## LAMC2 – Laminin subunit gamma-2 in Homo sapiens (entries 1 to 168 of 336)

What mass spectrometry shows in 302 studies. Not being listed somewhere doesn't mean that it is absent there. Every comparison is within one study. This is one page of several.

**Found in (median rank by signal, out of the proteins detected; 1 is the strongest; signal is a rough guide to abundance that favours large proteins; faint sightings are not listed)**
  OKF6/TERT1 cells	no. 16 of 4100 (1 study)
  N/TERT-1 keratinocytes	no. 42 of 6900 (1 study)
  urothelial cells (Homo sapiens with BK polyomavirus)	no. 85 of 7500 (1 study)
  bronchial epithelial cells (Homo sapiens with Severe acute respiratory syndrome coronavirus 2)	no. 73 of 5400 (1 study)
  urothelial cells	no. 87 of 7500 (1 study)
  epidermal keratinocytes	no. 60 of 2900 (3 studies, 38 to 1400)
  bronchial epithelial cells (Homo sapiens with Severe acute respiratory syndrome-related coronavirus)	no. 89 of 5400 (1 study)
  bronchial epithelial cells	no. 82 of 3700 (3 studies, 24 to 370)
  BPH1 cells	no. 57 of 1600 (1 study)
  SCC13 cells	no. 100 of 4400 (1 study)
  luminal progenitor cells	no. 170 of 5800 (1 study)
  lung fibroblasts on scaffold	no. 46 of 390 (1 study)
  CuFi-5 cells	no. 150 of 3700 (1 study)
  HBEC3-KT cells	no. 180 of 4600 (1 study)
  skin dermal-epidermal junction	no. 90 of 920 (1 study)
  HBLAK cells	no. 160 of 2400 (1 study)
  N/TERT keratinocytes	no. 250 of 4700 (1 study)
  limbal epithelial stem cells	no. 240 of 4100 (1 study)
  intracellular in epithelial cells (Pseudomonas aeruginosa with Homo sapiens)	no. 240 of 4200 (1 study)
  HPDE cells	no. 200 of 2500 (1 study)
  HaCaT cells (Homo sapiens with Human alphaherpesvirus 1)	no. 300 of 5800 (1 study)
  SCC61 cells	no. 230 of 3300 (1 study)
  SCaBER cells	no. 310 of 5400 (1 study)
  HGEK-16 gingival keratinocytes (Homo sapiens with Aggregatibacter actinomycetemcomitans)	no. 250 of 3300 (1 study)
  keratinocytes	no. 350 of 4000 (5 studies, 170 to 570)
  HGEK-16 gingival keratinocytes (Homo sapiens with Aggregatibacter aphrophilus with Aggregatibacter actinomycetemcomitans)	no. 320 of 3300 (1 study)
  craniopharyngioma	no. 340 of 3600 (1 study)
  gingival epithelial cells	no. 200 of 1100 (1 study)
  HGEK-16 gingival keratinocytes (Homo sapiens with Aggregatibacter aphrophilus)	no. 370 of 3300 (1 study)
  renal proximal tubular epithelial cells	no. 560 of 7500 (1 study)
  cultured breast cell line	no. 560 of 6900 (1 study)
  amnion	no. 330 of 2100 (1 study)
  Calu-3 cells	no. 640 of 7400 (2 studies, 140 to 1100)
  HGEK-16 gingival keratinocytes	no. 410 of 3100 (1 study)
  kidney tubular epithelial cells	no. 780 of 9200 (1 study)
  breast lobules	no. 250 of 900 (1 study)
  SCC-25 cells	no. 480 of 3300 (1 study)
  renal proximal tubular epithelial cells (Homo sapiens with BK polyomavirus)	no. 740 of 7500 (1 study)
  oral squamous cell carcinoma tissue	no. 370 of 1700 (1 study)
  Calu-3 cells (Homo sapiens with Severe acute respiratory syndrome coronavirus 2)	no. 790 of 7400 (4 studies, 270 to 2300)
  epidermis	no. 400 of 1900 (3 studies, 360 to 710)
  CFPAC-1 cells	no. 440 of 2200 (2 studies, 430 to 450)
  SU.86.86 cells	no. 840 of 7900 (1 study)
  JSQ-3 cells	no. 550 of 3300 (1 study)
  RPTEC/TERT1 cells	no. 570 of 3300 (2 studies, 470 to 680)
  metastatic pancreatic ductal adenocarcinoma tumor	no. 850 of 7000 (1 study)
  VM-Cub-1 cells	no. 520 of 2400 (1 study)
  OECM-1 cells	no. 930 of 6700 (1 study)
  lung	no. 830 of 4700 (7 studies, 470 to 2500)
  MCF10A cells	no. 850 of 4900 (8 studies, middle half 530 to 1600)
  pancreatic tumor	no. 880 of 5100 (4 studies, 650 to 1700)
  HPAC cells	no. 620 of 2400 (3 studies, 520 to 690)
  SW1990 cells	no. 1100 of 7000 (1 study)
  tumor	no. 1000 of 6200 (1 study)
  HaCaT cells	no. 830 of 3900 (7 studies, 300 to 4500)
  amniotic fluid cells	no. 570 of 1800 (3 studies, 540 to 1700)
  organotypic epidermis	no. 1100 of 6700 (1 study)
  head and neck squamous cell carcinoma tumor	no. 1300 of 9200 (1 study)
  epidermis of skin equivalent	no. 860 of 3700 (1 study)
  SK-OV-3 cells	no. 750 of 2800 (2 studies, 620 to 880)
  maternal-fetal contact region	no. 500 of 1200 (1 study)
  gingival crevicular fluid (Homo sapiens with microbial community)	no. 710 of 2500 (1 study)
  JHOC-5 cells	no. 1200 of 6900 (2 studies, 1100 to 1300)
  dermis	no. 610 of 1800 (2 studies, 200 to 1000)
  alveolar type 2 epithelial cells	no. 760 of 2600 (1 study)
  trophoblast stem cells	no. 1000 of 4400 (1 study)
  pancreatic tumor epithelium	no. 880 of 3200 (1 study)
  NCI-H1568 cells	no. 1300 of 7200 (1 study)
  SQ20B cells	no. 910 of 3200 (1 study)
  3D intestinal model	no. 550 of 1100 (1 study)
  pancreatic tumor stroma	no. 750 of 1900 (1 study)
  intestinal epithelial cell monolayers	no. 1300 of 5500 (1 study)
  colon cancer cells	no. 1400 of 6100 (1 study)
  oral squamous cell carcinoma	no. 1200 of 4600 (1 study)
  ovarian carcinoma	no. 1200 of 4400 (1 study)
  QH cells	no. 1100 of 3500 (1 study)
  A431 cells	no. 1600 of 7900 (3 studies, 1500 to 1700)
  low-grade serous ovarian carcinoma cell lines	no. 1400 of 5500 (1 study)
  Capan-2 cells	no. 950 of 2400 (3 studies, 560 to 2900)
  BxPC-3 cells	no. 960 of 2400 (1 study)
  H441 cells	no. 1800 of 7600 (3 studies, 1600 to 2100)
  esophagus	no. 1600 of 5800 (3 studies, 760 to 1700)
  intestinal organoid monolayers (Homo sapiens with microbial community)	no. 1700 of 6300 (1 study)
  HPAF-II cells	no. 1300 of 3800 (2 studies, 1000 to 1600)
  3D intestinal model (Homo sapiens with Entamoeba histolytica)	no. 760 of 1200 (1 study)
  enteroids	no. 1700 of 6300 (1 study)
  melanoma	no. 1900 of 7300 (1 study)
  EGI-1 cells	no. 1700 of 5800 (1 study)
  CaOV3 cells	no. 1600 of 5000 (1 study)
  Caco-2 cells (Homo sapiens with Severe acute respiratory syndrome coronavirus 2)	no. 1700 of 5200 (3 studies, 1500 to 2000)
  HSC-6 cells	no. 1300 of 3200 (1 study)
  ovarian clear cell carcinoma cells	no. 1900 of 6100 (1 study)
  SNU-C5 cells (Homo sapiens with Escherichia coli)	no. 2300 of 9100 (1 study)
  pancreatic duct-like organoids	no. 1800 of 5200 (2 studies, 1400 to 2200)
  MKN45 cells	no. 1200 of 2400 (1 study)
  proximal tubular epithelial cells	no. 2000 of 6400 (1 study)
  SNU-C5 cells	no. 2200 of 8000 (1 study)
  choroid plexus organoids	no. 2000 of 6300 (1 study)
  pancreatic islets	no. 1600 of 4100 (2 studies, 840 to 2400)
  nasal epithelium ALI culture (Homo sapiens with Severe acute respiratory syndrome coronavirus 2)	no. 1700 of 4300 (1 study)
  urine	no. 1100 of 2000 (1 study)
  exocrine pancreas parenchyma	no. 1300 of 2500 (1 study)
  skin	no. 1700 of 4200 (6 studies, 1000 to 2600)
  EBC-1 cells	no. 1800 of 5000 (2 studies, 800 to 2900)
  bile duct	no. 1800 of 4600 (1 study)
  pancreatic cancer cell lines	no. 1600 of 3500 (1 study)
  KYSE-270 cells	no. 2500 of 8300 (1 study)
  nasal epithelium ALI culture	no. 1800 of 4300 (1 study)
  lung tumor	no. 2000 of 4700 (5 studies, 1500 to 2300)
  skin organoid epidermis	no. 2400 of 7100 (1 study)
  LM2 cells	no. 2500 of 7400 (1 study)
  nasal mucosa	no. 1900 of 4000 (1 study)
  PC-3 cells	no. 2500 of 6600 (6 studies, 1300 to 3400)
  pancreatic stroma	no. 2200 of 5300 (1 study)
  epithelium overlying fibroblastic foci	no. 1500 of 2500 (1 study)
  gastric cancer cell lines	no. 2700 of 7500 (1 study)
  MDA-MB-231 cells	no. 2500 of 6200 (10 studies, middle half 1200 to 3500)
  Caco-2 cells	no. 2300 of 5200 (1 study)
  OE33 cells	no. 2400 of 5500 (1 study)
  liver metastasis	no. 2700 of 7000 (1 study)
  Caki-1 cells	no. 1500 of 2200 (1 study)
  HT-1080 cells	no. 3000 of 8500 (2 studies, 2500 to 3600)
  PEO1 cells	no. 2600 of 6300 (1 study)
  SKOV3-IP1 cells	no. 2600 of 6300 (1 study)
  colorectal cancer organoids	no. 2700 of 6300 (2 studies)
  T24 cells	no. 2600 of 5700 (3 studies, 1600 to 6000)
  blood outgrowth endothelial cells	no. 3100 of 8300 (1 study)
  AsPC-1 cells	no. 2900 of 6700 (1 study)
  placenta barrier model	no. 2900 of 7000 (1 study)
  HLE-B3 cells	no. 2500 of 4600 (1 study)
  transplanted colon organoids	no. 2500 of 4700 (1 study)
  DU145 cells	no. 3000 of 6200 (2 studies, 2900 to 3000)
  dermal lymphatic endothelial cells	no. 2600 of 4600 (1 study)
  U2OS cells	no. 3200 of 7000 (10 studies, middle half 2500 to 4300)
  PSN1 cells	no. 3800 of 8900 (1 study)
  jejunal enteroids	no. 3300 of 6700 (1 study)
  LS1034 cells	no. 3600 of 7900 (1 study)
  HUVEC-CS cells	no. 3100 of 5900 (1 study)
  pancreas	no. 3200 of 6200 (1 study)
  tonsil	no. 2900 of 5000 (1 study)
  breast	no. 3200 of 5900 (3 studies, 780 to 3800)
  lung adenocarcinoma cells	no. 3600 of 7100 (2 studies, 3000 to 4200)
  colon	no. 3200 of 5600 (2 studies, 2700 to 3700)
  colon organoids	no. 3800 of 7400 (1 study)
  ERα-CALUX cells	no. 3100 of 4700 (1 study)
  liver	no. 3200 of 4600 (1 study)
  NCI-H292 cells	no. 3600 of 6000 (1 study)
  TT cells	no. 4200 of 8100 (1 study)
  ovarian tumor	no. 4100 of 7300 (3 studies, 2700 to 6200)
  colorectal tumor	no. 4400 of 8000 (2 studies, 3900 to 4900)
  pancreatic cancer cells	no. 4000 of 6300 (1 study)
  HEK293 cells	no. 4700 of 8400 (2 studies, 4100 to 5300)
  SW480 cells	no. 5000 of 8800 (2 studies, 4300 to 5700)
  jejunal mucosa	no. 4300 of 6400 (1 study)
  lung endothelial cells	no. 5000 of 8500 (1 study)
  kidney endothelial cells	no. 5100 of 8500 (1 study)
  MFM223 and MDA-MB-231 cells	no. 4600 of 6900 (1 study)
  retinal pigment epithelium	no. 4700 of 7100 (1 study)
  embryoid bodies	no. 5600 of 9500 (1 study)
  DLD-1 cells	no. 5400 of 8900 (3 studies, 4500 to 5800)
  induced pluripotent stem cells	no. 5700 of 9600 (1 study)
  trophectoderm-like cells	no. 5500 of 8600 (1 study)
  1321N1 cells	no. 6100 of 11000 (1 study)
  BT-20 cells	no. 5500 of 8100 (1 study)
  LS180 cells	no. 6500 of 11000 (1 study)
  cultured cancer cells	no. 5800 of 8300 (1 study)
  HCT116 cells	no. 7300 of 11000 (1 study)

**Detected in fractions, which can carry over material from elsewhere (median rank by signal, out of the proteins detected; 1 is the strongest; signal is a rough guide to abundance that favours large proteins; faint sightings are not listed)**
  HBEC34-KT cells, culture medium	no. 3 of 1400 (1 study)